# IM33, Immune induced molecule 33, isoform A in Drosophila melanogaster

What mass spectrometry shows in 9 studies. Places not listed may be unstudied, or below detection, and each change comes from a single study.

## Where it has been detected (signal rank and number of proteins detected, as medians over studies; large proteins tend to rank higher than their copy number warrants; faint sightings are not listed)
prepupa: #150 of 6900 (1 study)
larva: #190 of 5100 (2 studies, 23 to 350)
head: #990 of 4600 (2 studies, 250 to 1700)
whole body: #1600 of 4300 (2 studies, 370 to 2900)
testis: #3200 of 5700 (1 study)

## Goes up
P. entomophila infection (16 h) vs uninfected, in dissected guts of adult female Drosophila melanogaster: 1.9x (n=5)

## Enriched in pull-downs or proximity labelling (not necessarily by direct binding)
Golgi Mgat2-TurboID vs cytosolic V5-TurboID labeling, in NeutrAvidin pull-downs of biotinylated proteins from fat body of Drosophila melanogaster larvae 6 h after wing imaginal disc ablation: 72x (n=3)
ER BirA*G3-ER vs cytosolic V5-TurboID labeling, in NeutrAvidin pull-downs of biotinylated proteins from fat body of Drosophila melanogaster larvae 6 h after wing imaginal disc ablation: 36x (n=3)
Golgi Mgat2-TurboID vs cytosolic V5-TurboID labeling, in NeutrAvidin pull-downs of biotinylated proteins from fat body of Drosophila melanogaster larvae 0 h after wing imaginal disc ablation: 170x (n=3)
ER BirA*G3-ER vs cytosolic V5-TurboID labeling, in NeutrAvidin pull-downs of biotinylated proteins from fat body of Drosophila melanogaster larvae 0 h after wing imaginal disc ablation: 32x (n=3); this study has 2 more such comparisons
Golgi Mgat2-TurboID vs lacZ control without TurboID, in biotinylated proteins pulled down from larval hemolymph of Drosophila melanogaster expressing a biotin ligase in the fat body: quantified only in Golgi Mgat2-TurboID (n=3)
Golgi Mgat2-TurboID vs cytosolic V5-TurboID, in biotinylated proteins pulled down from larval hemolymph of Drosophila melanogaster expressing a biotin ligase in the fat body: 650x (n=3)
ER BirA*G3-ER vs lacZ control without TurboID, in biotinylated proteins pulled down from larval hemolymph of Drosophila melanogaster expressing a biotin ligase in the fat body: quantified only in ER BirA*G3 (n=3)